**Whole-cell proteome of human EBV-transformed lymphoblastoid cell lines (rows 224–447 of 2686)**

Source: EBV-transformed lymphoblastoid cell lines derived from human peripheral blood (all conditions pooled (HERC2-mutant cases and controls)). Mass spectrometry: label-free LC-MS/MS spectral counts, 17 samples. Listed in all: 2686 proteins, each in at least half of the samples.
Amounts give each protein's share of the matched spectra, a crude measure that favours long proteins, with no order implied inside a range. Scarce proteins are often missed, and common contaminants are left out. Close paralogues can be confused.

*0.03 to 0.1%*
ATP-binding cassette sub-family E member 1 (ABCE1); ATP-binding cassette sub-family F member 1 (ABCF1); Medium-chain specific acyl-CoA dehydrogenase, mitochondrial (ACADM); Acetyl-CoA acetyltransferase, mitochondrial (ACAT1); Actin, alpha cardiac muscle 1 (ACTC1); Actin-related protein 2 (ACTR2); Double-stranded RNA-specific adenosine deaminase (ADAR); Apoptosis-inducing factor 1, mitochondrial (AIFM1); Adenylate kinase 2, mitochondrial (AK2); Fructose-bisphosphate aldolase C (ALDOC); Acidic leucine-rich nuclear phosphoprotein 32 family member A (ANP32A); Annexin A4 (ANXA4); AP-1 complex subunit beta-1 (AP1B1); AP-2 complex subunit beta (AP2B1); Coatomer subunit delta (ARCN1); ADP-ribosylation factor 1 (ARF1); Rho GTPase-activating protein 17 (ARHGAP17); Rho GDP-dissociation inhibitor 2 (ARHGDIB); Actin-related protein 2/3 complex subunit 1B (ARPC1B); ATP synthase peripheral stalk subunit d, mitochondrial (ATP5PD); Brain acid soluble protein 1 (BASP1); Complement component 1 Q subcomponent-binding protein, mitochondrial (C1QBP); Calcyclin-binding protein (CACYBP); F-actin-capping protein subunit alpha-1 (CAPZA1); F-actin-capping protein subunit beta (CAPZB); Chromodomain-helicase-DNA-binding protein 4 (CHD4); Cytoskeleton-associated protein 5 (CKAP5).
Cytosolic non-specific dipeptidase (CNDP2); Coatomer subunit beta' (COPB2); Coronin-1C (CORO1C); Oxygen-dependent coproporphyrinogen-III oxidase, mitochondrial (CPOX); Tyrosine-protein kinase CSK (CSK); CTP synthase 1 (CTPS1); Aspartate--tRNA ligase, cytoplasmic (DARS1); Drebrin-like protein (DBNL); DNA damage-binding protein 1 (DDB1); ATP-dependent RNA helicase DDX1 (DDX1); ATP-dependent RNA helicase DDX39A (DDX39A); Probable ATP-dependent RNA helicase DDX5 (DDX5); Protein diaphanous homolog 1 (DIAPH1); Dynamin-1-like protein (DNM1L); Dipeptidyl peptidase 3 (DPP3); Dihydropyrimidinase-related protein 2 (DPYSL2); Proteasome adapter and scaffold protein ECM29 (ECPAS); Elongation factor 1-delta (EEF1D); EH domain-containing protein 1 (EHD1); EH domain-containing protein 4 (EHD4); Interferon-induced, double-stranded RNA-activated protein kinase (EIF2AK2); Eukaryotic translation initiation factor 2 subunit 2 (EIF2S2); Eukaryotic translation initiation factor 2 subunit 3 (EIF2S3); Eukaryotic translation initiation factor 3 subunit L (EIF3L); Eukaryotic translation initiation factor 3 subunit M (EIF3M); Eukaryotic initiation factor 4A-III (EIF4A3); Eukaryotic translation initiation factor 4 gamma 2 (EIF4G2).
Eukaryotic translation initiation factor 5B (EIF5B); ERO1-like protein alpha (ERO1A); Extended synaptotagmin-1 (ESYT1); Electron transfer flavoprotein subunit alpha, mitochondrial (ETFA); Phenylalanine--tRNA ligase alpha subunit (FARSA); Phenylalanine--tRNA ligase beta subunit (FARSB); Fermitin family homolog 3 (FERMT3); Formin-binding protein 1 (FNBP1); RNA-binding protein FUS (FUS); Glutaminase kidney isoform, mitochondrial (GLS); Guanine nucleotide-binding protein G(i) subunit alpha-2 (GNAI2); Guanine nucleotide-binding protein G(I)/G(S)/G(T) subunit beta-1 (GNB1); Aspartate aminotransferase, cytoplasmic (GOT1); General transcription factor II-I (GTF2I); Histone H2A type 1 (H2AC11); Histone H2B type 1-B (H2BC3); Hematopoietic lineage cell-specific protein (HCLS1); HEAT repeat-containing protein 1 (HEATR1); Hexokinase-1 (HK1); HLA class II histocompatibility antigen, DRB1 beta chain (HLA-DRB1); Heterogeneous nuclear ribonucleoprotein A3 (HNRNPA3); Heterogeneous nuclear ribonucleoprotein F (HNRNPF); Heterogeneous nuclear ribonucleoprotein H (HNRNPH1); Heterogeneous nuclear ribonucleoprotein R (HNRNPR); 3-hydroxyacyl-CoA dehydrogenase type-2 (HSD17B10); Peroxisomal multifunctional enzyme type 2 (HSD17B4); 10 kDa heat shock protein, mitochondrial (HSPE1).
Isocitrate dehydrogenase [NAD] subunit alpha, mitochondrial (IDH3A); Interleukin enhancer-binding factor 2 (ILF2); Importin-4 (IPO4); Importin-7 (IPO7); Ubiquitin-like protein ISG15 (ISG15); Lysine--tRNA ligase (KARS1); Kinectin (KTN1); Leucine--tRNA ligase, cytoplasmic (LARS1); Mitochondrial proton/calcium exchanger protein (LETM1); Galectin-1 (LGALS1); Lamin-B2 (LMNB2); Lon protease homolog, mitochondrial (LONP1); Leucine-rich repeat flightless-interacting protein 1 (LRRFIP1); Leukotriene A-4 hydrolase (LTA4H); Myristoylated alanine-rich C-kinase substrate (MARCKS); DNA replication licensing factor MCM4 (MCM4); DNA replication licensing factor MCM5 (MCM5); Malate dehydrogenase, cytoplasmic (MDH1); Protein LYRIC (MTDH); Unconventional myosin-Ie (MYO1E); Unconventional myosin-Ig (MYO1G); Nuclear autoantigenic sperm protein (NASP); RNA cytidine acetyltransferase (NAT10); NADH-ubiquinone oxidoreductase 75 kDa subunit, mitochondrial (NDUFS1); Nucleoside diphosphate kinase A (NME1); Glycylpeptide N-tetradecanoyltransferase 1 (NMT1); NAD(P) transhydrogenase, mitochondrial (NNT).
Nucleolar and coiled-body phosphoprotein 1 (NOLC1); 28S rRNA (cytosine(4447)-C(5))-methyltransferase (NOP2); Nucleolar protein 58 (NOP58); 5'-nucleotidase domain-containing protein 1 (NT5DC1); Nuclear migration protein nudC (NUDC); Nuclear pore complex protein Nup155 (NUP155); Nuclear pore complex protein Nup205 (NUP205); Nuclear pore complex protein Nup93 (NUP93); 2-oxoglutarate dehydrogenase complex component E1 (OGDH); Succinyl-CoA:3-ketoacid coenzyme A transferase 1, mitochondrial (OXCT1); Proliferation-associated protein 2G4 (PA2G4); Proliferating cell nuclear antigen (PCNA); Protein RRP5 homolog (PDCD11); Programmed cell death protein 4 (PDCD4); Programmed cell death 6-interacting protein (PDCD6IP); PDZ and LIM domain protein 1 (PDLIM1); Phosphatidylethanolamine-binding protein 1 (PEBP1); Phosphoribosylformylglycinamidine synthase (PFAS); ATP-dependent 6-phosphofructokinase, liver type (PFKL); Prohibitin-2 (PHB2); Purine nucleoside phosphorylase (PNP); Inorganic pyrophosphatase (PPA1); Peptidyl-prolyl cis-trans isomerase B (PPIB); Glucosidase 2 subunit beta (PRKCSH); Protein arginine N-methyltransferase 5 (PRMT5); Proteasome subunit alpha type-2 (PSMA2); Proteasome subunit alpha type-5 (PSMA5).
26S proteasome regulatory subunit 7 (PSMC2); 26S proteasome regulatory subunit 6A (PSMC3); 26S proteasome regulatory subunit 8 (PSMC5); 26S proteasome non-ATPase regulatory subunit 1 (PSMD1); 26S proteasome non-ATPase regulatory subunit 11 (PSMD11); 26S proteasome non-ATPase regulatory subunit 13 (PSMD13); 26S proteasome non-ATPase regulatory subunit 3 (PSMD3); Receptor-type tyrosine-protein phosphatase C (PTPRC); Glutamine--tRNA ligase (QARS1); Ras-related protein Rab-7a (RAB7A); GTP-binding nuclear protein Ran (RAN); E3 SUMO-protein ligase RanBP2 (RANBP2); Histone-binding protein RBBP4 (RBBP4); RNA-binding protein 14 (RBM14); RNA-binding motif protein, X chromosome (RBMX); Replication protein A 70 kDa DNA-binding subunit (RPA1); Large ribosomal subunit protein uL1 (RPL10A); Large ribosomal subunit protein uL5 (RPL11); Large ribosomal subunit protein uL11 (RPL12); Large ribosomal subunit protein eL20 (RPL18A); Large ribosomal subunit protein uL18 (RPL5); Large ribosomal subunit protein eL6 (RPL6); Large ribosomal subunit protein uL30 (RPL7); Large ribosomal subunit protein uL6 (RPL9); Large ribosomal subunit protein P2 (RPLP2); Small ribosomal subunit protein uS13 (RPS18); Small ribosomal subunit protein uS5 (RPS2).
Ubiquitin-ribosomal protein eS31 fusion protein (RPS27A); Small ribosomal subunit protein eS7 (RPS7); Small ribosomal subunit protein eS8 (RPS8); Small ribosomal subunit protein uS4 (RPS9); Small ribosomal subunit protein uS2 (RPSA); Ribosome-binding protein 1 (RRBP1); Ribonucleoside-diphosphate reductase large subunit (RRM1); RNA-splicing ligase RtcB homolog (RTCB); RuvB-like 1 (RUVBL1); RuvB-like 2 (RUVBL2); Serine--tRNA ligase, cytoplasmic (SARS1); Succinate dehydrogenase [ubiquinone] flavoprotein subunit, mitochondrial (SDHA); Protein transport protein Sec24C (SEC24C); Septin-2 (SEPTIN2); Septin-6 (SEPTIN6); Septin-7 (SEPTIN7); Serpin B9 (SERPINB9); Splicing factor 3A subunit 1 (SF3A1); Sideroflexin-1 (SFXN1); ADP/ATP translocase 3 (SLC25A6); Amino acid transporter heavy chain SLC3A2 (SLC3A2); SWI/SNF-related matrix-associated actin-dependent regulator of chromatin subfamily A member 5 (SMARCA5); Structural maintenance of chromosomes protein 1A (SMC1A); Signal recognition particle subunit SRP68 (SRP68); Signal recognition particle subunit SRP72 (SRP72); Serine/arginine repetitive matrix protein 2 (SRRM2); Serine/arginine-rich splicing factor 1 (SRSF1).
Lupus La protein (SSB); Stomatin-like protein 2, mitochondrial (STOML2); Protein SGT1 homolog (SUGT1); FACT complex subunit SPT16 (SUPT16H); Transaldolase (TALDO1); Antigen peptide transporter 1 (TAP1); Antigen peptide transporter 2 (TAP2); Transferrin receptor protein 1 (TFRC); Thyroid hormone receptor-associated protein 3 (THRAP3); Lamina-associated polypeptide 2, isoform alpha (TMPO); Transportin-1 (TNPO1); Mitochondrial import receptor subunit TOM70 (TOMM70); DNA topoisomerase 1 (TOP1); DNA topoisomerase 2-alpha (TOP2A); DNA topoisomerase 2-beta (TOP2B); Tropomyosin alpha-4 chain (TPM4); Tripeptidyl-peptidase 2 (TPP2); Thioredoxin-like protein 1 (TXNL1); Splicing factor U2AF 65 kDa subunit (U2AF2); Ubiquitin-like modifier-activating enzyme 6 (UBA6); E3 ubiquitin-protein ligase UBR4 (UBR4); UDP-glucose:glycoprotein glucosyltransferase 1 (UGGT1); Regulator of nonsense transcripts 1 (UPF1); Cytochrome b-c1 complex subunit 1, mitochondrial (UQCRC1); Cytochrome b-c1 complex subunit 2, mitochondrial (UQCRC2); Ubiquitin carboxyl-terminal hydrolase 15 (USP15); Ubiquitin carboxyl-terminal hydrolase 5 (USP5).
Ubiquitin carboxyl-terminal hydrolase 7 (USP7); Non-selective voltage-gated ion channel VDAC2 (VDAC2); Vacuolar protein sorting-associated protein 35 (VPS35); Tyrosine--tRNA ligase, cytoplasmic (YARS1); Y-box-binding protein 1 (YBX1); 14-3-3 protein beta/alpha (YWHAB); 14-3-3 protein gamma (YWHAG); 14-3-3 protein theta (YWHAQ).